**YfiH family protein (HVO_2322) in Haloferax volcanii**

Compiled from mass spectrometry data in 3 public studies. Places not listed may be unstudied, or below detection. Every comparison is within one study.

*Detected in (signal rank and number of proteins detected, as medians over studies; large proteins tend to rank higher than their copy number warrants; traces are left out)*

- cultured cells	rank 650 of 2100 (2 studies, 640 to 660)

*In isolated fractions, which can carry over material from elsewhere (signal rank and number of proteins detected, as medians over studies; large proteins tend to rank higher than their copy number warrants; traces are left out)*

- cultured cells, soluble fraction	rank 300 of 2200 (1 study)
- cultured cells, membranes	rank 670 of 2200 (1 study)